Cytochrome c oxidase assembly factor 7 (Coa7) in Mus musculus [Q921H9]

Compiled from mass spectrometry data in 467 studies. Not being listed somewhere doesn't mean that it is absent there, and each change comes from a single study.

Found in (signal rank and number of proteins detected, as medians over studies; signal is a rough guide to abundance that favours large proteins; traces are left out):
- Hepa 1-6 cells; #280 of 7800 (1 study)
- hepatoma cells; #650 of 8600 (1 study)
- orthotopic ovarian tumor; #410 of 930 (1 study)
- intestine; #1100 of 6000 (4 studies, 410 to 2300)
- N9 microglia; #1100 of 6300 (1 study)
- left ventricle; #1000 of 4800 (5 studies, 540 to 1500)
- right ventricle; #1100 of 4900 (3 studies, 930 to 1200)
- liver-recruited macrophages; #1100 of 4600 (1 study)
- brown adipose tissue; #1100 of 4500 (10 studies, middle half 980 to 1800)
- cytotoxic T cells; #1400 of 6600 (5 studies, 1200 to 3200)
- gastric epithelial cells; #1100 of 4400 (1 study)
- jejunum; #1400 of 6700 (2 studies, 800 to 2000)
- heart; #1100 of 4000 (28 studies, middle half 940 to 1600)
- intestinal crypts; #1100 of 4100 (1 study)
- stomach; #1600 of 7700 (3 studies, 1600 to 2600)
- heart left ventricle; #1200 of 4600 (4 studies, 870 to 2100)
- muscle-tendon junction; #1100 of 3400 (1 study)
- cardiomyocytes; #1200 of 3900 (2 studies, 1100 to 1200)
- kidney tubules; #1500 of 6100 (2 studies, 1200 to 1700)
- adipose tissue; #1500 of 6500 (1 study)
- neuroblastoma tumor; #1800 of 8200 (2 studies, 1600 to 2000)
- B16 cells; #1500 of 5600 (1 study)
- hepatocytes; #1300 of 3900 (5 studies, 650 to 2900)
- colon epithelium (Mus musculus with Citrobacter rodentium); #1700 of 6300 (1 study)
- thalamus; #2100 of 8800 (1 study)
- kidney; #1600 of 5200 (21 studies, middle half 1300 to 2000)
- left atrium; #1700 of 5300 (2 studies, 1600 to 1800)
- primary hepatocytes; #1600 of 4900 (2 studies, 1100 to 2200)
- Y1 cells; #1400 of 3400 (1 study)
- pluripotent stem cells; #2000 of 7000 (1 study)
- cortical neurons; #1900 of 6500 (4 studies, 790 to 3000)
- skeletal muscle; #1400 of 3500 (12 studies, middle half 1100 to 1800)
- kidney medullary cells; #1600 of 4200 (1 study)
- heart infarct border zone; #1300 of 2900 (1 study)
- pancreatic epithelial cells; #1800 of 5400 (1 study)
- KP-1 cells; #1500 of 3600 (1 study)
- MIN6 cells; #1800 of 5600 (2 studies, 1600 to 2100)
- right atrium; #1800 of 5500 (2 studies, 1800 to 1900)
- liver; #1800 of 5200 (69 studies, middle half 1500 to 2300)
- B16-F10 cells; #2200 of 7400 (1 study)
- embryonic stem cells; #1800 of 5000 (23 studies, middle half 1500 to 2100)
- large intestine; #2200 of 7300 (1 study)
- gonadal adipose tissue; #2100 of 6400 (1 study)
- diaphragm; #2100 of 6100 (1 study)
- gastrocnemius muscle; #1700 of 4100 (3 studies, 1200 to 2100)
- renal proximal tubule cells; #1200 of 2000 (1 study)
- mini-oocytes; #2100 of 6000 (1 study)
- ovary; #2300 of 6900 (2 studies, 1400 to 3200)
- prefrontal cortex; #2100 of 5600 (4 studies, 1600 to 2400)
- visceral adipose tissue; #2200 of 6300 (2 studies, 710 to 3700)
- skeletal muscle fibers; #1200 of 1800 (1 study)
- cortex; #2100 of 5400 (2 studies, 1300 to 2900)
- subcutaneous adipose tissue; #2300 of 6200 (2 studies, 800 to 3700)
- skin fibroblasts; #2100 of 5400 (1 study)
- muscle; #1700 of 3500 (2 studies, 1600 to 1800)
- full-grown oocytes; #1900 of 4200 (1 study)
- Neuro-2a cells; #2400 of 6900 (3 studies, 2400 to 4100)
- retinal progenitor cells; #2000 of 4700 (1 study)
- blastocyst; #1900 of 4200 (3 studies, 1200 to 2500)
- cortical cultures (Mus musculus with Human alphaherpesvirus 1); #1900 of 4100 (1 study)
- lymph node T cells; #2500 of 7000 (1 study)
- colon epithelial cells; #2500 of 6800 (3 studies, 1800 to 3600)
- reprogrammed hepatocytes; #1800 of 3800 (1 study)
- quadriceps muscle; #1800 of 3600 (2 studies, 1200 to 2500)
- cortical astrocytes; #2500 of 6500 (1 study)
- spermatogonia; #2400 of 5900 (2 studies, 2300 to 2500)
- neural retina; #2400 of 6200 (2 studies, 1900 to 3000)
- tendon; #1900 of 3600 (1 study)
- intestinal epithelial cells; #2700 of 7300 (1 study)
- ML-1 cells; #2600 of 7000 (1 study)
- GT1-7 cells; #1900 of 3700 (1 study)
- cerebral cortex; #2600 of 6700 (8 studies, middle half 2200 to 3300)
- cortical cultures; #2100 of 4200 (1 study)
- retina; #2600 of 6100 (5 studies, 1500 to 3600)
- cultured hippocampal neurons; #2200 of 4400 (1 study)
- striatum; #2500 of 5700 (5 studies, 1900 to 2900)
- embryo; #2400 of 5400 (2 studies, 2400 to 2500)
- pancreatic islets; #2800 of 7200 (4 studies, 2500 to 4300)
- 8-cell embryo; #2100 of 3900 (2 studies, 1300 to 2900)
- embryonic fibroblasts; #2700 of 6500 (17 studies, middle half 2400 to 3500)
- BV-2 cells; #2700 of 6200 (3 studies, 1700 to 2800)
- soleus muscle; #2400 of 4900 (4 studies, 1700 to 2800)
- KPK cells; #2100 of 3700 (1 study)
- morula; #2300 of 4300 (2 studies, 1500 to 3000)
- Hoxb8 progenitor cells; #2400 of 4800 (1 study)
- tibialis anterior muscle; #1900 of 3000 (1 study)
- IMG microglial cells; #3100 of 7700 (2 studies, 2200 to 3900)
- NIH-3T3 cells; #2400 of 4900 (5 studies, 710 to 2700)
- Hoxb8-derived neutrophils; #2200 of 3900 (1 study)
- glomerulus; #2800 of 6300 (3 studies, 1100 to 3200)
- lung fibroblasts; #2900 of 7100 (1 study)
- immortalized bone marrow-derived macrophages; #2100 of 3500 (3 studies, 2000 to 2500)
- NSC-34 cells; #2800 of 6300 (1 study)
- astrocytes; #2900 of 6800 (2 studies, 1900 to 4000)
- CGR8 cells; #2800 of 6000 (1 study)
- subcutaneous white adipose tissue; #3000 of 7100 (2 studies, 2100 to 3800)
- brain; #2700 of 5900 (29 studies, middle half 2300 to 3500)
- neural stem cells; #2300 of 4000 (3 studies, 770 to 4900)
- small intestine; #3000 of 6900 (1 study)
- leukemia stem cells; #2800 of 6100 (2 studies, 2600 to 3100)
- pancreatic cancer organoids; #2600 of 5100 (1 study)
- spinal cord neural stem cells; #2700 of 5400 (1 study)
- blood progenitor cells; #3300 of 8300 (1 study)
- hippocampus; #2700 of 5400 (22 studies, middle half 2300 to 3400)
- peritoneal macrophages; #3100 of 6800 (1 study)
- spinal cord stem cell cultures; #2600 of 4900 (1 study)
- embryonic cerebral cortex; #3000 of 6200 (2 studies, 2800 to 3100)
- spinal cord; #2200 of 3500 (3 studies, 2000 to 2900)
- Hoxb8-derived macrophages; #2700 of 5100 (2 studies, 2300 to 3100)
- small cell lung cancer cells; #2900 of 5700 (1 study)
- spermatocytes; #3200 of 7000 (1 study)
- activated splenocytes; #2700 of 5000 (1 study)
- CD4+ T cells; #3200 of 7100 (6 studies, 3000 to 4500)
- sciatic nerve; #2900 of 5800 (2 studies, 1200 to 4700)
- LLC cells; #2800 of 5500 (1 study)
- osteoclasts; #2300 of 3400 (1 study)
- primary myoblasts; #2700 of 5000 (2 studies, 1900 to 3600)
- testis; #3600 of 8400 (3 studies, 2300 to 5400)
- bone marrow-derived macrophages; #3100 of 6200 (7 studies, 180 to 3500)
- CD8+ T cells; #3200 of 6800 (9 studies, middle half 2600 to 3700)
- mIMCD-3 cells; #2800 of 5100 (2 studies, 2600 to 2900)
- lung; #3300 of 7000 (9 studies, middle half 2700 to 4000)
- T cells; #3100 of 6100 (3 studies, 2600 to 4000)
- posterior presomitic mesoderm; #3400 of 7400 (1 study)
- cerebellum; #3000 of 5700 (4 studies, 2000 to 3400)
- neocortex; #2900 of 5100 (1 study)
- brain endothelial cells; #3000 of 5500 (3 studies, 2900 to 3100)
- colon; #3700 of 8200 (4 studies, 2000 to 4600)
- E0771 cells; #3200 of 6000 (1 study)
- macrophages; #3000 of 5500 (2 studies, 2800 to 3300)
- iKras PDAC cells; #2900 of 5100 (1 study)
- spleen; #3700 of 7900 (6 studies, 1800 to 5100)
- inhibitory forebrain neurons; #2600 of 3800 (1 study)
- hematopoietic progenitor cells; #3400 of 6600 (1 study)
- head; #3200 of 5800 (1 study)
- pancreas; #3700 of 7400 (2 studies)
- podocytes; #3700 of 7400 (1 study)
- intestinal organoids; #2900 of 4600 (3 studies, 1700 to 3200)
- lung tumor; #3200 of 5500 (1 study)
- cortico-hippocampal neurons; #2700 of 4000 (1 study)
- colon (Mus musculus with Citrobacter rodentium); #3000 of 4700 (1 study)
- BMA3.1A7 cells; #3200 of 5500 (1 study)
- anterior presomitic mesoderm; #3800 of 7500 (1 study)
- J774A.1 cells; #3400 of 5900 (1 study)
- C2C12 cells; #3400 of 6100 (2 studies, 3000 to 3800)
- gonadal white adipocytes; #3800 of 7600 (1 study)
- gastruloids; #3100 of 5000 (1 study)
- epididymal white adipose tissue; #3300 of 5500 (4 studies, 2600 to 4000)
- cecum; #2900 of 4200 (1 study)
- thymus; #3900 of 7800 (3 studies, 2300 to 4600)
- cancer-associated fibroblasts; #3300 of 5500 (1 study)
- hippocampal neurons; #3800 of 7300 (2 studies, 2700 to 5000)
- hypothalamus; #3600 of 6300 (4 studies, 2600 to 4100)
- round spermatids; #3800 of 7000 (1 study)
- primary neurons; #4300 of 9200 (1 study)
- nucleus accumbens; #3300 of 5400 (1 study)
- late 2-cell embryo; #3300 of 5200 (2 studies, 3200 to 3400)
- pancreatic cancer cells; #3800 of 7100 (1 study)
- somites; #4000 of 7500 (1 study)
- activated B cells; #4100 of 7800 (2 studies, 3300 to 4800)
- fibroblasts; #4100 of 7900 (1 study)
- cultured microglia; #4000 of 7000 (1 study)
- Ba/F3 cells; #3600 of 5700 (1 study)
- splenic red pulp macrophages; #3800 of 6400 (1 study)
- B cells; #4000 of 6800 (2 studies, 3300 to 4600)
- RAW264.7 cells; #3600 of 5300 (3 studies, 1300 to 3800)
- forebrain; #4300 of 7600 (1 study)
- thoracic aorta; #4400 of 7900 (1 study)
- dorsal root ganglion; #4400 of 7900 (3 studies, 2500 to 4500)
- LM3 cells; #3800 of 5800 (1 study)
- kidney glomerulus; #4800 of 8800 (1 study)
- spinal cord macrophages; #4700 of 8400 (1 study)
- cardiac outflow tract; #4100 of 6200 (1 study)
- mast cells; #4300 of 6600 (1 study)
- Th2 cells; #4500 of 7200 (1 study)
- embryo head; #4800 of 7400 (1 study)
- glomeruli; #5700 of 9700 (1 study)

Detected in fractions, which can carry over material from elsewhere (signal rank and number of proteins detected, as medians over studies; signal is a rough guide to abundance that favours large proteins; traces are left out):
- heart, mitochondria; #480 of 2400 (2 studies, 470 to 480)
- liver, extracellular matrix; #540 of 2800 (1 study)
- brown adipose tissue, mitochondria; #810 of 4300 (1 study)
- brown adipocytes, mitochondria; #810 of 3200 (1 study)
- mesothelial cells, membranes; #1100 of 6000 (1 study)
- inferior colliculus, synaptosome-enriched P2 fraction; #1100 of 4700 (1 study)
- kidney, nuclear extract; #1400 of 7200 (1 study)
- heart left ventricle, soluble fraction; #1400 of 5500 (1 study)
- heart, membranes; #1400 of 4900 (1 study)
- small intestinal epithelial cells, membranes; #1700 of 6400 (1 study)
- brain microvessels, microvascular fragments; #2400 of 9100 (1 study)

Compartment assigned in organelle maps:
- mitochondrion; cortical neurons, primary neurons, liver, E14TG2a cells

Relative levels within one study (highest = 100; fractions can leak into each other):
- left ventricle 100, right ventricle 89, left atrium 35, right atrium 30
- kidney 100, thymus 13, spleen 9
- blastocyst 100, 8-cell embryo 65, morula 62, late 2-cell embryo 54, down to late 1-cell embryo 36
- skeletal muscle 100, muscle-tendon junction 86, tendon 34
- BV-2 cells 100, cultured microglia 13, microglia 6
- heart 100, liver 85, skeletal muscle 70, kidney 56, down to lung 14
- dorsal spinal cord 100, dorsal root ganglion 73, paw skin 51, sciatic nerve 34
- fractions of 4T1 cells: blebbisomes 100, motile vesicles 61

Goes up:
- LPS and IL-4 (24 h) vs naive — CD19+ B cells sorted from lymph nodes of adult C57BL/6 mice — 1.6x (n=3)
- TLR9 ligand added vs none, in wild-type B cells stimulated with anti-IgM and anti-CD40 — splenic CD23+ B cells from mice, purified and stimulated in vitro — 1.3x (n=4)
- TLR9 ligand added vs none, in Rock1 knockout B cells stimulated with anti-IgM and anti-CD40 — splenic CD23+ B cells from mice, purified and stimulated in vitro — 1.4x (n=4)
- anti-CD40 (40 h) vs naive — B cells purified from lymph nodes of adult C57BL/6 mice — 1.6x (n=3)
- anti-CD40 + IL-4 (40 h) vs naive — B cells purified from lymph nodes of adult C57BL/6 mice — 2.1x (n=3)
- anti-IgM (40 h) vs naive — B cells purified from lymph nodes of adult C57BL/6 mice — 2.7x (n=3)
- anti-IgM + anti-CD40 (40 h) vs naive — B cells purified from lymph nodes of adult C57BL/6 mice — 2.9x (n=3); this study has 2 more such comparisons
- blastocyst vs full-grown oocyte — blastocysts from C57BL/6J female x PWK/PhJ male mice, cultured in vitro from 8-cell embryos vs full-grown oocytes of C57BL/6J female mice — 3.3x (n=2)
- cold (6 °C) for 24 h vs thermoneutrality (30 °C) — crude mitochondrial fraction from brown adipose tissue of adult mice — 2.4x (n=3)
- cold (6 °C) for 3 days vs thermoneutrality (30 °C) — crude mitochondrial fraction from brown adipose tissue of adult mice — 3.1x (n=3)
- cold (6 °C) for 7 days vs thermoneutrality (30 °C) — crude mitochondrial fraction from brown adipose tissue of adult mice — 2.7x (n=3)
- 12 weeks high-fat diet vs chow diet, in wild type — brown adipose tissue of mice — 1.5x (n=4)
- 72 h vs 0 h — mouse embryonic stem cell-derived gastruloids — 1.6x (n=3)
- 96 h vs 0 h — mouse embryonic stem cell-derived gastruloids — 1.7x (n=3)
- 120 h vs 0 h — mouse embryonic stem cell-derived gastruloids — 1.5x (n=3)
- cardiac-specific Cox10 knockout vs wild type — heart of young mice — 1.3x (n=5)
- Lrpprc knockout vs control — Percoll-purified mitochondria from hearts of mice — 1.8x (n=3)
- 4 weeks vs 1 week of age — kidney of C57BL/6J mice — 2x (n=10)
- SEKI melanoma xenograft cachexia vs tumour-free controls, males — liver of BALB/c nude mice — 1.3x (n=2)
- IMT vs vehicle, both on a chow diet — liver tissue of adult male C57BL/6N mice on a chow diet — 1.8x (n=3)
- IMT vs vehicle, both on a high-fat diet — liver tissue of adult male C57BL/6N mice on a high-fat diet — 1.8x (n=3)
- IMT vs vehicle, both on a chow diet — ultrapure mitochondria isolated from liver of adult male C57BL/6N mice on a chow diet — 1.8x (n=3)
- liver-specific Lonp1 knockout vs wild type — liver of mice — 2.4x (n=3)
- hepatocyte-specific Atg7 knockout vs control — cytoplasmic fraction of livers from 3-month-old C57BL/6 mice — 1.6x
- P0 vs E17 — neocortex lysate of CD-1 mice — 2x (n=3)
- siRNA knockdown vs negative control siRNA — cultured NG2-positive pericytes from mouse skin — 1.8x (n=3)
- cold (5 °C) vs thermoneutral (30 °C), 3 weeks — subcutaneous white adipose tissue of male C57BL/6J mice — 3.5x (n=5)

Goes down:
- Citrobacter rodentium infection (14 days) vs uninfected, in epithelial Dhps-deleted mice — isolated colonic epithelial cells of mice — 4.5x (n=3)
- epithelial Dhps deletion vs floxed control, both infected with Citrobacter rodentium — isolated colonic epithelial cells of mice — 8.1x (n=3)
- wild-type C. rodentium-attached cells (6 dpi) vs uninfected — EpCAM+ colonic epithelial cells sorted from distal colon of C57BL/6 mice — 1.9x (n=3)
- CRM12 C. rodentium-attached cells (6 dpi) vs uninfected — EpCAM+ colonic epithelial cells sorted from distal colon of C57BL/6 mice — 2.1x (n=3)
- 48 h of epiblast-like cell induction vs untreated — mouse embryonic stem cells (E14TG2a) differentiated towards epiblast-like cells — 1.6x (n=4)
- 72 h of epiblast-like cell induction vs untreated — mouse embryonic stem cells (E14TG2a) differentiated towards epiblast-like cells — 2x (n=4)
- Bud23 knockout (Mck-Cre) vs Cre-negative littermate control — hearts of 26-day-old Bud23 fl/fl mice — 1.5x (n=3)
- Rbm20 R636Q knock-in vs wild type — NP-40 soluble fraction of left ventricles of 14-17 week old mice — 1.4x (n=6)
- Rbm20 knockout vs wild type — NP-40 soluble fraction of left ventricles of 14-17 week old mice — 1.4x (n=4)
- unilateral ureteral obstruction vs sham operation — kidney of adult mice — quantified only in Sham (n=5)
- 450 mOsm/l medium vs 350 mOsm/l control, both at 37 °C — quiescent primary lung fibroblasts from mice, grown to confluence in culture — 1.3x (n=2)
- valinomycin vs vehicle — mouse NIH-3T3 fibroblasts — 2.4x (n=3)
- postnatal day 5 vs day 2 — oocytes isolated from mouse ovaries — 1.7x (n=6)
- postnatal day 15 vs day 10 — oocytes isolated from mouse ovaries — 1.6x (n=6)
- beta-cell Vps41 knockout vs floxed control — pancreatic islets of female mice — 2x (n=3)
- Pkp2 conditional knockout vs control — right ventricle of mice — 1.3x (n=5)

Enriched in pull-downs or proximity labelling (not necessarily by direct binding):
- BirA*-LSD1 pull-down vs BirA*-NLS, retinoic acid for 24 h — streptavidin pull-downs from mouse embryonic stem cells stably expressing BirA* fusion proteins — 2.1x (n=4)
- EU-labelled vs no-EU control, 2 h of NANOG degradation — EU-RNA click-chemistry pull-downs from mouse embryonic stem cells — quantified only in EU 2 h (n=3)
- EU-labelled vs no-EU control, 6 h of NANOG degradation — EU-RNA click-chemistry pull-downs from mouse embryonic stem cells — quantified only in EU 6 h (n=3)
- Avi-PLEKHS1 pull-down vs untagged control pull-down, Pten wild type — streptavidin pull-downs from prostate of mice — 2.3x (n=2)
- Avi-PLEKHS1 pull-down vs untagged control pull-down, Pten knockout — streptavidin pull-downs from prostate of mice — 3.3x (n=3)

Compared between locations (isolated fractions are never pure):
- MoVes vs large EVs — extracellular vesicles from mouse 4T1 breast cancer cells — quantified only in MoVes (n=3)
- heart vs skeletal muscle mitochondria, fed — Mus musculus mitochondria — 3.4x lower (n=5)
- kidney vs brain — Mus musculus — 1.6x higher (n=2)
- kidney vs liver, ZT4 — Mus musculus nuclear extract — 2x higher (n=3)
- kidney vs liver, ZT7 — Mus musculus nuclear extract — 1.7x higher (n=3)
- left atrium vs left ventricle — heart tissue of mice — 2.8x lower (n=3)
- liver vs brain — Mus musculus — 1.4x higher (n=2)
- lung vs kidney — Mus musculus — quantified only in kidney (n=3)
- lung vs liver, ZT7 — Mus musculus nuclear extract — 2.7x lower (n=3)
- lung vs liver, ZT10 — Mus musculus nuclear extract — 4.3x lower (n=3)
- pDC vs cDC2 — Mus musculus — 2.3x higher (n=4)
- outer nuclear layer vs photoreceptor segments, in control mice — Mus musculus — 6x lower (n=6)
- right atrium vs right ventricle — heart tissue of mice — 2.9x lower (n=3)
- tendon vs central muscle — soleus muscle of mice, dissected into parts — 3x lower (n=4)
- tendon vs muscle-tendon junction — soleus muscle of mice, dissected into parts — 2.6x lower (n=4)